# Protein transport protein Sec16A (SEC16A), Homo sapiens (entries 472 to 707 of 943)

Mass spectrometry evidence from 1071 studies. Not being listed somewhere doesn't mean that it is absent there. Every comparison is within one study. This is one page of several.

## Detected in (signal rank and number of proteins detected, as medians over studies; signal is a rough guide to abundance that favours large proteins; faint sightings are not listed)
- 143B cells | rank 2000 of 4500 (1 study)
- OKF6/TERT1 cells | rank 1900 of 4100 (1 study)
- MCF10A cells | rank 2000 of 4500 (10 studies, middle half 1500 to 2200)
- activated CD4+ T cells | rank 1700 of 3400 (1 study)
- A673 cells | rank 2200 of 5900 (2 studies, 2100 to 2400)
- adrenal gland | rank 2300 of 6300 (3 studies, 2200 to 2500)
- iPSC-derived cardiomyocytes | rank 2300 of 6200 (5 studies, 1700 to 3800)
- ileum | rank 1700 of 3500 (1 study)
- LOUCY cells | rank 1800 of 3600 (1 study)
- induced pluripotent stem cells | rank 2600 of 7700 (14 studies, middle half 2000 to 2900)
- blood neutrophils | rank 1800 of 3800 (7 studies, 1400 to 2200)
- primary hepatocytes | rank 2200 of 5400 (2 studies, 2100 to 2300)
- HSB-2 cells | rank 1700 of 3300 (1 study)
- AC16 cells | rank 2400 of 6500 (2 studies, 2000 to 2700)
- UPMM2 cells | rank 1600 of 3000 (1 study)
- cerebral organoids | rank 2300 of 6100 (7 studies, 1400 to 3100)
- 786-O cells | rank 1400 of 2200 (1 study)
- limbal epithelial stem cells | rank 1900 of 4100 (1 study)
- HPNE cells | rank 2100 of 4900 (1 study)
- differentiated neurons | rank 1700 of 3200 (1 study)
- hematopoietic stem cells | rank 1800 of 3500 (1 study)
- choroid plexus organoids | rank 2400 of 6300 (1 study)
- bone marrow stromal stem cells | rank 1800 of 3700 (1 study)
- heart left ventricle | rank 2500 of 6800 (2 studies, 2100 to 2900)
- HBLAK cells | rank 1500 of 2400 (1 study)
- MOLM-13 cells | rank 2300 of 5800 (3 studies, 1400 to 2500)
- CD8+ T cells | rank 1600 of 2600 (1 study)
- differentiated neural progenitor cells | rank 2300 of 5900 (1 study)
- hepatocytes | rank 1800 of 3400 (6 studies, 1500 to 2200)
- colorectal tumor | rank 2200 of 5100 (4 studies, 1500 to 2600)
- H9 embryonic stem cells | rank 2100 of 4600 (1 study)
- iPSC-derived neurons | rank 2500 of 6900 (5 studies, 1300 to 3600)
- pancreatic stroma | rank 1400 of 2000 (1 study)
- A431 cells | rank 2700 of 8000 (2 studies, 2100 to 3300)
- CHME3 cells | rank 1900 of 3800 (1 study)
- A375R cells | rank 2300 of 5600 (1 study)
- trophoblast stem cells | rank 2200 of 5200 (2 studies, 1700 to 2800)
- midbrain organoids | rank 2400 of 6300 (1 study)
- HD-MB03 cells | rank 2000 of 4300 (2 studies, 1200 to 2800)
- intestinal organoid monolayers (Homo sapiens with microbial community) | rank 2500 of 6300 (1 study)
- astrocytes | rank 1900 of 4000 (2 studies, 1600 to 2300)
- RPE1 cells | rank 2100 of 4600 (3 studies, 1800 to 2800)
- astrocytes (Homo sapiens with Severe acute respiratory syndrome coronavirus 2) | rank 2300 of 5600 (1 study)
- Capan-2 cells | rank 2200 of 4900 (1 study)
- PANC-1 and stellate cell co-culture | rank 1500 of 2200 (1 study)
- SK-N-BE(2) cells | rank 2500 of 6600 (2 studies, 2500 to 2600)
- H441 cells | rank 2700 of 7600 (3 studies, 1800 to 3000)
- JSQ-3 cells | rank 1800 of 3300 (1 study)
- prostate tumor orthograft (Homo sapiens with Mus musculus) | rank 1700 of 3000 (1 study)
- iPSC-derived endothelial cells | rank 2600 of 6700 (1 study)
- Patu-T cells | rank 1700 of 2800 (1 study)
- OV81.2 cells | rank 2700 of 7200 (1 study)
- lung tumor | rank 2200 of 4700 (5 studies, 920 to 4000)
- CD4+CCR6+ T cells | rank 2200 of 5000 (1 study)
- PeTa cells | rank 1900 of 3700 (1 study)
- BE(2)-C cells | rank 2300 of 5400 (2 studies, 2100 to 2600)
- SK-N-SH cells (Homo sapiens with Japanese encephalitis virus) | rank 1800 of 3200 (1 study)
- cardiac fibroblasts | rank 1600 of 2400 (1 study)
- NCI-H1650 cells | rank 1800 of 3300 (1 study)
- monocyte-derived mature dendritic cells (Homo sapiens with Human alphaherpesvirus 1) | rank 2000 of 3900 (1 study)
- stem cell-derived islets | rank 2200 of 4700 (1 study)
- kidney | rank 2100 of 4500 (3 studies, 1300 to 2500)
- mature monocyte-derived dendritic cells | rank 2000 of 3800 (1 study)
- EGI-1 cells | rank 2400 of 5800 (1 study)
- astrocytes (Homo sapiens with Human immunodeficiency virus 1 with Severe acute respiratory syndrome coronavirus 2) | rank 2400 of 5600 (1 study)
- neurons | rank 2400 of 5800 (1 study)
- neutrophils | rank 1800 of 3000 (4 studies, 830 to 2800)
- hepatocyte spheroids | rank 1900 of 3700 (1 study)
- Expi293F cells | rank 1900 of 3400 (1 study)
- imBMEP-A cells | rank 1900 of 3500 (1 study)
- double-positive cells | rank 2500 of 5800 (1 study)
- SK-N-SH cells (Homo sapiens with West Nile virus) | rank 1800 of 3200 (1 study)
- NCH82 cells | rank 1600 of 2600 (1 study)
- BxPC-3 cells | rank 1900 of 3300 (3 studies, 1600 to 1900)
- HPDE cells | rank 1600 of 2500 (1 study)
- iPSC-derived cardiac cells | rank 2700 of 6800 (1 study)
- liver metastasis | rank 2800 of 7000 (1 study)
- H1975 cells | rank 1800 of 3000 (1 study)
- neural progenitor cells | rank 2700 of 6500 (4 studies, 970 to 3000)
- liver | rank 2300 of 4800 (17 studies, middle half 2000 to 2400)
- iPSC-derived midbrain progenitor cells | rank 2700 of 6700 (1 study)
- glioblastoma tumor | rank 1900 of 3100 (1 study)
- gingival fibroblasts (Homo sapiens with Human alphaherpesvirus 1) | rank 2400 of 5200 (1 study)
- OCI cells | rank 1800 of 2900 (1 study)
- monocyte-derived mature dendritic cells (Homo sapiens with Human alphaherpesvirus 2) | rank 2100 of 3900 (1 study)
- SK-N-SH cells | rank 1900 of 3300 (1 study)
- WM-266-4 cells | rank 1700 of 2500 (1 study)
- SNU-387 cells | rank 2700 of 6300 (2 studies, 2200 to 3100)
- T cells | rank 2200 of 4200 (4 studies, 1700 to 2600)
- interventricular septum | rank 2500 of 5400 (1 study)
- HepAD38 cells | rank 2200 of 4400 (1 study)
- breast | rank 2700 of 6600 (2 studies, 1500 to 4000)
- right atrium | rank 2400 of 5200 (2 studies, 2000 to 2900)
- diffuse intrinsic pontine glioma cells | rank 1700 of 2600 (1 study)
- blastocyst | rank 2600 of 5800 (1 study)
- tumor pericytes | rank 2500 of 5600 (1 study)
- epidermis | rank 1700 of 2600 (1 study)
- MUTZ-3 cells | rank 2200 of 4200 (1 study)
- iPS cells | rank 2900 of 7100 (2 studies, 2500 to 3300)
- P12-ICHIKAWA cells | rank 2000 of 3300 (1 study)
- monocyte-derived mature dendritic cells | rank 2100 of 3900 (1 study)
- cytotrophoblast progenitor cells | rank 1900 of 2900 (1 study)
- placental villi | rank 2000 of 3200 (1 study)
- peripheral blood leukocytes | rank 2200 of 4100 (1 study)
- placental villi (Homo sapiens with Zika virus) | rank 2000 of 3200 (1 study)
- thoracic aorta | rank 2800 of 6800 (1 study)
- trophectoderm-like cells | rank 3200 of 8600 (1 study)
- cardiac organoids | rank 2800 of 6600 (1 study)
- SK-N-BE(2) cells (Homo sapiens with Human alphaherpesvirus 3) | rank 2600 of 5600 (1 study)
- HGEK-16 gingival keratinocytes | rank 1900 of 3100 (1 study)
- LUHMES cells | rank 2400 of 4700 (2 studies, 2100 to 2700)
- LPS141 cells | rank 2800 of 6600 (1 study)
- NT2-D1 cells | rank 2400 of 4800 (1 study)
- HGEK-16 gingival keratinocytes (Homo sapiens with Aggregatibacter aphrophilus) | rank 2000 of 3300 (1 study)
- NCI-H838 cells | rank 2000 of 3100 (1 study)
- HGEK-16 gingival keratinocytes (Homo sapiens with Aggregatibacter aphrophilus with Aggregatibacter actinomycetemcomitans) | rank 2000 of 3300 (1 study)
- ACHN cells | rank 2100 of 3400 (1 study)
- melanoma tumor | rank 1800 of 2700 (1 study)
- mature monocyte-derived dendritic cells (Homo sapiens with human herpesvirus 2) | rank 2200 of 3800 (1 study)
- mature monocyte-derived dendritic cells (Homo sapiens with human herpesvirus 1) | rank 2200 of 3800 (1 study)
- brainstem organoids | rank 1900 of 3000 (1 study)
- paraganglioma | rank 2100 of 3500 (1 study)
- skin | rank 2200 of 3700 (7 studies, 1400 to 2700)
- HLE-B3 cells | rank 2400 of 4600 (1 study)
- monocytes (Homo sapiens with Zika virus) | rank 1900 of 2800 (1 study)
- iPSC-derived dopaminergic neurons | rank 3400 of 8800 (1 study)
- pancreatic ductal adenocarcinoma xenograft (Homo sapiens with Mus musculus) | rank 1900 of 2800 (1 study)
- MRC-5 cells | rank 2200 of 3500 (1 study)
- left atrium | rank 2600 of 5300 (1 study)
- pancreatic tumor epithelium | rank 2000 of 3200 (1 study)
- jejunal mucosa | rank 2900 of 6400 (1 study)
- pancreatic stellate cells | rank 2400 of 4200 (1 study)
- SQ20B cells | rank 2100 of 3200 (1 study)
- meibomian gland carcinoma cells | rank 2300 of 3800 (1 study)
- THP-1 cells (Homo sapiens with Mycobacterium marinum) | rank 2000 of 3100 (1 study)
- C3A cells | rank 2200 of 3400 (1 study)
- tonsil | rank 2600 of 5000 (1 study)
- jejunal enterocytes | rank 2900 of 6200 (1 study)
- CD8+ CAR-T cells | rank 3000 of 6400 (1 study)
- white matter | rank 3100 of 6900 (1 study)
- mammary epithelial and breast cancer cell lines | rank 2500 of 4300 (1 study)
- lymphoma cell lines | rank 3600 of 9100 (1 study)
- pelvis | rank 2800 of 5400 (1 study)
- SK-MEL-147 cells | rank 3400 of 8000 (1 study)
- telencephalic organoids | rank 2900 of 5900 (1 study)
- NCI-H292 cells | rank 2900 of 6000 (1 study)
- subcutaneous adipose tissue | rank 2600 of 4800 (2 studies, 1800 to 3500)
- MelJuSo cells | rank 3100 of 6700 (1 study)
- patient-derived glioblastoma cells | rank 2500 of 4100 (1 study)
- AMO-1 cells | rank 2800 of 5300 (1 study)
- cardiac microtissue | rank 2200 of 3300 (1 study)
- 3D bone model | rank 2300 of 3300 (1 study)
- microglia | rank 3300 of 7200 (1 study)
- leukemic stem/progenitor cells | rank 3600 of 7800 (1 study)
- skin organoid epidermis | rank 3400 of 7100 (1 study)
- NLF cells | rank 2400 of 3600 (1 study)
- vertebra | rank 3100 of 5700 (1 study)
- epidermis of skin equivalent | rank 2500 of 3700 (1 study)
- CD34+ bone marrow cells | rank 2600 of 4100 (1 study)
- vertebra bone marrow | rank 3000 of 5400 (1 study)
- iPSC-derived midbrain dopaminergic neurons | rank 3400 of 6800 (2 studies, 2500 to 4300)
- pelvis bone marrow | rank 3100 of 5500 (1 study)
- NCI-H2030 cells | rank 3100 of 5600 (2 studies, 2900 to 3400)
- SK-MEL-239 cells | rank 2900 of 4700 (1 study)
- ChiPS4 cells | rank 2700 of 3900 (1 study)
- urinary bladder | rank 2900 of 4600 (1 study)
- NBL-S cells | rank 2700 of 3900 (1 study)
- skull | rank 3100 of 5100 (1 study)
- OV231 cells | rank 3700 of 7200 (1 study)
- left ventricle | rank 3400 of 6200 (3 studies, 2800 to 3500)
- oral squamous cell carcinoma | rank 2900 of 4600 (1 study)
- PEO1 cells | rank 3500 of 6300 (1 study)
- mobilized peripheral blood CD34+ cells | rank 4000 of 8300 (1 study)
- MDA-MB-415 cells | rank 2800 of 4000 (1 study)
- brain | rank 3400 of 5700 (2 studies, 2800 to 3900)
- skeletal muscle | rank 3100 of 4700 (3 studies, 1900 to 3200)
- hippocampal graft (Homo sapiens with Mus musculus) | rank 4000 of 7600 (1 study)
- bile duct | rank 3100 of 4600 (1 study)
- dentate gyrus | rank 3200 of 4900 (1 study)
- cerebral cortex | rank 3400 of 5600 (1 study)
- CD4+ CAR-T cells | rank 3300 of 5100 (1 study)
- temporal cortex | rank 3600 of 5300 (1 study)
- IMR-90 cells | rank 4300 of 7500 (1 study)
- pluripotent stem cells | rank 3800 of 5600 (1 study)
- stem cell-derived cerebral organoids | rank 3800 of 5600 (1 study)

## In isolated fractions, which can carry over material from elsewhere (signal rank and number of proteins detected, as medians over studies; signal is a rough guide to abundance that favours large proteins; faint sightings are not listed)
- fibroblasts, cytosol | rank 330 of 6100 (1 study)
- fibroblasts, cytosol (Homo sapiens with Murine respirovirus) | rank 360 of 5900 (1 study)
- NCI-H358 tumoroids, extracellular matrix extract | rank 260 of 2500 (1 study)
- Huh7 cells, cytoplasm | rank 450 of 5700 (1 study)
- HEK293 cells, polysome fractions 11-20 | rank 340 of 2300 (1 study)
- MDA-MB-231 cells, extracellular vesicles | rank 470 of 2000 (1 study)
- U2OS cells, microtubule-enriched residue | rank 570 of 2800 (1 study)
- RPMI 8226 cells, cell surface | rank 680 of 3400 (1 study)
- MIHA cells, extracellular vesicles | rank 500 of 1800 (1 study)
- HEK293 cells, polysome fractions 9-10 | rank 690 of 2900 (1 study)
- ARH-77 cells, cell surface | rank 670 of 2500 (1 study)
- fibroblasts, organelles (Homo sapiens with Murine respirovirus) | rank 1100 of 6700 (1 study)
- KOPN-8 cells, cell surface | rank 640 of 2100 (1 study)
- foreskin fibroblasts, nucleus | rank 940 of 4500 (1 study)
- retinal pigment epithelium, mitochondria-enriched fraction | rank 910 of 4100 (1 study)
- rhabdomyosarcoma cells, membranes | rank 960 of 4500 (1 study)
- fibroblasts, organelles | rank 1200 of 6700 (1 study)
- H1299 cells, nuclear inclusions | rank 880 of 3300 (1 study)
- NCI-H358 cells in decellularized lung scaffold, extracellular matrix extract (Homo sapiens with Rattus norvegicus) | rank 830 of 3000 (1 study)
- neuroblastoma xenograft, plasma membrane | rank 1100 of 4500 (1 study)
- foreskin fibroblasts, cytoplasm | rank 1200 of 5900 (1 study)
- LS1034 cells, culture medium | rank 1300 of 5700 (1 study)
- HEK293T cells, REEP5-positive ER membrane vesicles | rank 1000 of 3700 (1 study)
- engineered vascular tissue, ECM-enriched extract (guanidine) | rank 1500 of 7800 (1 study)
- K562 cells, lysosomal insoluble fraction | rank 1000 of 3600 (1 study)
- A549 cells, early endosomes (Homo sapiens with Influenza A virus) | rank 1500 of 7400 (1 study)
- Jurkat cells, extracellular vesicles | rank 1100 of 3600 (1 study)
- cancer-associated fibroblasts, culture medium | rank 1200 of 4100 (1 study)
- LAPC-4 cells, extracellular vesicles | rank 1400 of 5600 (1 study)
- HEK293T cells, microsomes | rank 1500 of 6400 (1 study)
- HBEC34-KT cells, culture medium | rank 1400 of 5000 (1 study)
- engineered vascular tissue, soluble extract | rank 1800 of 8100 (1 study)
- HEK293F cells, nucleus | rank 1400 of 5100 (1 study)
- K562 cells, NP-40-soluble fraction | rank 1500 of 5400 (1 study)
- cerebral cortex, microvessels | rank 1600 of 6100 (1 study)
- fibroblasts, nucleus (Homo sapiens with Murine respirovirus) | rank 1900 of 6600 (1 study)

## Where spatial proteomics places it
- cytosol | NCI-H2009 cells, HEK293 cells, A549 cells
- cytosol, including cytoskeleton | HCC827 cells, MCF7 cells, U251 cells

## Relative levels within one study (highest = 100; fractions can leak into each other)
- HCC1419 cells 100, T47D cells 46, MCF7 cells 36, BT-20 cells 35, down to CAL-51 cells 25
- RKO cells 100, HT-29 cells 68, induced pluripotent stem cells 41
- KOPN-8 cells cell surface 100, TOM-1 cells cell surface 63, RS4;11 cells cell surface 53, SUP-B15 cells cell surface 47, down to EBV B lymphoblastoid cells cell surface 32
- OCI-AML3 cells 100, ML-2 cells 92, OCI-AML2 cells 80, Mono-Mac-6 cells 66, down to ME-1 cells 26
- G-361 cells 100, SK-MEL-1 cells 75, A375 cells 52, RPMI-7951 cells 38, down to SK-MEL-3 cells 31
- SK-BR-3 cells membranes 100, PNT2 cells membranes 49, Caco-2 cells membranes 35
- HUVEC 100, iPSC-derived endothelial cells 87, induced pluripotent stem cells 21
- Huh7 cells 100, HuH-1 cells 68, PLC/PRF/5 cells 59, Hep3B cells 52, down to HLF cells 32
- MCF7 cells 100, Jurkat cells 70, BLM cells 68, K562 cells 58, down to SK-MEL-147 cells 36
- MIA PaCa-2 cells 100, SW1990 cells 65, PANC-1 cells 60, HPAC cells 57, down to Panc 10.05 cells 30
- Huh7 cells 100, HuH-1 cells 68, PLC/PRF/5 cells 59, PH5CH-LTm cells 56, down to HLF cells 32
- KURAMOCHI cells 100, IGROV1 cells 92, NIH:OVCAR-3 cells 88, SK-OV-3 cells 75, down to JHOC-5 cells 47
- fractions of MDA-MB-231 cells: small extracellular vesicles 100, blebbisomes 59, large extracellular vesicles 37, motile vesicles 35